**Stx1b (Syntaxin-1B), Mus musculus**

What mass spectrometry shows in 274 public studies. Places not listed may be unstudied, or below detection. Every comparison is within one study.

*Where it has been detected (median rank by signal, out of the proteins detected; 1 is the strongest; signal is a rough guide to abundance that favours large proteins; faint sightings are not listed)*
  frontal cortex: no. 21 of 4200 (3 studies, 14 to 58)
  thalamus: no. 69 of 5200 (2 studies, 51 to 87)
  ventral tegmental area: no. 56 of 3200 (1 study)
  medial forebrain bundle: no. 44 of 1500 (1 study)
  hypothalamus: no. 76 of 3900 (9 studies, middle half 56 to 120)
  corpus callosum: no. 88 of 5100 (2 studies, 69 to 110)
  striatum: no. 91 of 4700 (11 studies, middle half 58 to 160)
  cerebellum: no. 80 of 3600 (11 studies, middle half 61 to 100)
  cortex: no. 67 of 2500 (5 studies, 36 to 180)
  brainstem: no. 97 of 5000 (2 studies, 70 to 120)
  prefrontal cortex: no. 110 of 5600 (4 studies, 68 to 190)
  ventral mesencephalon: no. 54 of 1500 (1 study)
  brain: no. 98 of 4400 (47 studies, middle half 78 to 170)
  cerebral cortex: no. 99 of 4400 (16 studies, middle half 82 to 230)
  Purkinje cells: no. 82 of 2600 (1 study)
  mixed forebrain culture: no. 95 of 3300 (1 study)
  hippocampus: no. 110 of 4000 (48 studies, middle half 82 to 150)
  cultured hippocampal neurons: no. 120 of 4400 (1 study)
  caudate putamen: no. 68 of 1500 (1 study)
  spinal cord: no. 100 of 3300 (6 studies, 88 to 150)
  medial prefrontal cortex: no. 99 of 2400 (1 study)
  nucleus accumbens: no. 84 of 1700 (4 studies, 47 to 140)
  hippocampal graft (Homo sapiens with Mus musculus): no. 200 of 7600 (1 study)
  motor cortex: no. 110 of 2100 (1 study)
  forebrain: no. 160 of 4700 (2 studies, 76 to 250)
  olfactory bulb: no. 150 of 3600 (3 studies, 14 to 210)
  midbrain: no. 180 of 5100 (1 study)
  hippocampal CA pyramidal cell layer: no. 160 of 3800 (1 study)
  hippocampal neurons: no. 230 of 7300 (2 studies, 210 to 250)
  primary neurons: no. 200 of 5000 (2 studies, 170 to 240)
  retina: no. 190 of 3800 (14 studies, middle half 160 to 290)
  circle of Willis: no. 220 of 4000 (1 study)
  neural retina: no. 320 of 6200 (2 studies, 140 to 510)
  cortical neurons: no. 320 of 4900 (9 studies, middle half 300 to 560)
  dentate gyrus granule cell layer: no. 310 of 3700 (1 study)
  dentate gyrus: no. 450 of 3800 (2 studies, 300 to 590)
  cortico-hippocampal neurons: no. 490 of 3800 (1 study)
  cerebral microvessels: no. 380 of 2300 (1 study)
  hippocampal slice culture: no. 380 of 1800 (1 study)
  suprachiasmatic nucleus: no. 370 of 1500 (1 study)
  inhibitory forebrain neurons: no. 660 of 3800 (1 study)
  cortical neurons (Mus musculus with West Nile virus): no. 920 of 4800 (1 study)
  sciatic nerve: no. 1000 of 5500 (6 studies, 560 to 1400)
  forebrain excitatory neurons: no. 990 of 4700 (1 study)
  cortical cultures: no. 1000 of 4200 (1 study)
  dorsal root ganglion: no. 1400 of 7900 (3 studies, 710 to 1800)
  cortical cultures (Mus musculus with Human alphaherpesvirus 1): no. 1000 of 4100 (1 study)
  brain endothelial cells: no. 1400 of 4900 (4 studies, 520 to 1800)
  embryonic cerebral cortex: no. 1500 of 6200 (2 studies)
  microglia: no. 1600 of 6300 (7 studies, 1200 to 2700)
  peripheral nerve: no. 1300 of 2900 (1 study)
  cerebrospinal fluid: no. 870 of 1300 (2 studies, 410 to 1300)
  spinal cord macrophages: no. 2200 of 8400 (1 study)
  embryo head: no. 2200 of 7400 (1 study)
  astrocytes: no. 2600 of 6800 (2 studies, 590 to 4500)
  spinal cord stem cell cultures: no. 2500 of 4900 (1 study)
  cortical GFP-negative cells: no. 2600 of 4700 (1 study)
  neuroblastoma tumor: no. 3800 of 8200 (2 studies, 3500 to 4100)
  cortical astrocytes: no. 3400 of 6500 (1 study)
  neocortex: no. 3100 of 5100 (1 study)
  large intestine: no. 4100 of 7300 (1 study)
  cultured microglia: no. 4300 of 7000 (1 study)
  thoracic aorta: no. 5300 of 7900 (1 study)
  subcutaneous adipose tissue: no. 5500 of 8700 (1 study)

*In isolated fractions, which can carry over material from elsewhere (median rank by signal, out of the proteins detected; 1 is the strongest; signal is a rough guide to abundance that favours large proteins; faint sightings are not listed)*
  striatum, synaptosomes: no. 25 of 7800 (1 study)
  brain, synaptosomes: no. 20 of 1800 (1 study)
  cerebellum, synaptic membranes: no. 28 of 3000 (1 study)
  cerebral cortex, synaptoneurosomes: no. 49 of 5500 (2 studies, 36 to 62)
  brain and spinal cord, myelin: no. 46 of 4400 (1 study)
  striatum synaptosomes, synaptosomes: no. 40 of 2500 (1 study)
  brain, membranes: no. 50 of 3900 (3 studies, 48 to 75)
  cerebral cortex, synaptosomes: no. 72 of 6400 (2 studies, 59 to 86)
  inferior colliculus, synaptosome-enriched P2 fraction: no. 63 of 4700 (1 study)
  brain, RNA-bound proteins (XRNAX): no. 24 of 670 (1 study)
  cortical neuron neurites, neurites: no. 63 of 4500 (1 study)
  hippocampus, P2 membrane fraction: no. 51 of 2900 (1 study)
  brain, extracellular vesicles: no. 42 of 1700 (4 studies, 25 to 90)
  hippocampus, synaptic membranes: no. 56 of 2900 (1 study)
  striatum, extracellular vesicles: no. 31 of 790 (1 study)
  hippocampus, synaptosomes: no. 69 of 3900 (6 studies, 35 to 120)
  cerebral cortex, synaptic membranes: no. 39 of 1100 (1 study)
  brain, synaptoneurosomes: no. 83 of 4300 (1 study)
  synaptosomes: no. 63 of 2300 (2 studies, 54 to 72)
  striatum, synaptic membranes: no. 78 of 2700 (2 studies, 29 to 130)
  hippocampus, autophagic vesicles: no. 68 of 1800 (1 study)
  cerebral cortex, cytosol: no. 150 of 8200 (1 study)
  cerebellar neurons, axons: no. 57 of 1100 (1 study)
  prefrontal cortex, synaptic membranes: no. 95 of 3100 (1 study)
  striatum, crude synaptosomes: no. 54 of 830 (1 study)
  forebrain, integral membranes: no. 90 of 1900 (1 study)
  hippocampus, FACS-sorted mossy fiber synaptosomes: no. 100 of 2400 (1 study)
  hippocampus, cytosol: no. 190 of 7800 (1 study)
  retina, membranes: no. 110 of 2600 (2 studies, 53 to 170)
  brain, mitochondria: no. 110 of 2400 (3 studies, 63 to 240)
  cortical neuron soma, soma: no. 200 of 5800 (1 study)
  cortical neurons, axons: no. 91 of 1100 (1 study)
  brain, myelin: no. 73 of 640 (5 studies, 38 to 130)
  spinal cord, insoluble fraction: no. 190 of 3800 (1 study)
  striatum, synaptic mitochondria: no. 130 of 1000 (1 study)
  hippocampus, plaque penumbra 1: no. 85 of 360 (1 study)
  brain microvessels, microvascular fragments: no. 470 of 9100 (1 study)
  hippocampus, plaque penumbra 2: no. 110 of 440 (1 study)
  frontal cortex, synaptosomes: no. 530 of 3000 (1 study)
  cortical neurons, membranes: no. 470 of 2100 (1 study)
  cerebral cortex, synaptic fraction: no. 420 of 1700 (1 study)

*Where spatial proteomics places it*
  plasma membrane: cortical neurons, primary neurons

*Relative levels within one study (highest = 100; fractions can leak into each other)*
  cerebellum 100, telencephalon 90, skeletal muscle 47, heart 34, down to spleen 26
  brain 100, kidney 7, liver 7
  microglia 100, cultured microglia 5
  brain 100, kidney 8, liver 7
  brain 100, large intestine 1, subcutaneous white adipose tissue 1, gonadal adipose tissue 1, down to stomach 1
  dorsal spinal cord 100, sciatic nerve 10, dorsal root ganglion 6, paw skin 1

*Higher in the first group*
  brain of C57BL/6J mice; 4 weeks vs 1 week of age: 3.3× (n=9)
  lung of adult C57BL/6J mice; bleomycin (21 days) vs PBS, in wild type: 1.4× (n=3)
  neocortex lysate of CD-1 mice; E15.5 vs E14: 4.7× (n=3)
  neocortex lysate of CD-1 mice; P0 vs E17: 1.6× (n=3)
  polysome fraction from neocortex of CD-1 mice; E17 vs E15.5: 1.7× (n=3)

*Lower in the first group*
  YFP-high sorted Purkinje neurons of mice; Mfn2 knockout vs control, at 8 weeks: 1.8× (n=3)

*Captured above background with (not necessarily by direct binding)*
  biotin-labeled proteins enriched from mouse cerebellum after in vivo photo-proximity labeling with GRID2 nanobody Nb381-DBF and labeling reagent 2; light irradiation (50 mA) vs 0 mA: 2.3× (n=2)
  Cplx4 peptide affinity purifications from detergent extracts of adult mouse retina; wild-type Cplx4 peptide pull-down vs SNARE-binding-deficient mutant Cplx4 peptide pull-down: quantified only in Cplx4 wild type (n=6, technical repeats)
  sciatic nerve axoplasm of mice, pulled down with biotinylated RNA; B2 SINE 3' fragment RNA pull-down vs biotin-only pull-down: 2.3× (n=3)

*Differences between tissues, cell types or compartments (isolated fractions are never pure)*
  Mus musculus brain; MDVs vs parental mitochondria, PINK1 knockout: 2.6× lower (n=3)
  Mus musculus; brain capillary fraction vs whole brain lysate: 13× lower (n=4)
  Mus musculus; isolated brain endothelial cells vs full brain tissue: 21× lower (n=4)
  Mus musculus; GFP-positive interneurons vs GFP-negative cells, both from sham mice: 2.2× higher (n=6)
  Mus musculus; dentate gyrus granule cells vs CA pyramidal cells: 1.6× lower (n=2)
  Mus musculus; dorsal spinal cord vs dorsal root ganglia: 17× higher (n=6)
  Mus musculus; kidney vs brain: 15× lower (n=2)
  Mus musculus; kidney vs brain: 13× lower (n=2)
  Mus musculus; liver vs brain: 15× lower (n=2)
  Mus musculus; liver vs brain: 14× lower (n=2)

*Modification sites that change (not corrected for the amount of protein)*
  S14 phosphorylation (P61264): quiescent primary lung fibroblasts from mice, grown to confluence in culture; 32 °C vs 37 °C, both in 350 mOsm/l medium: 1.9× higher (n=2)
  S239 phosphorylation (P61264): hippocampus of adult male C57BL/6N mice; pilocarpine-induced status epilepticus vs mock treatment, both 4 h after, diazepam given to both: 1.3× higher (n=4)
  T160 phosphorylation (P61264): cultured hippocampal neurons from mouse embryos (DIV21); high KCl (56 mM, 5 min) vs low KCl (5.6 mM, 5 min): 2.1× higher (n=4)
  T160 phosphorylation (P61264): hippocampus of adult male C57BL/6N mice; pilocarpine-induced status epilepticus vs mock treatment, both 4 h after, diazepam given to both: 1.4× lower (n=4)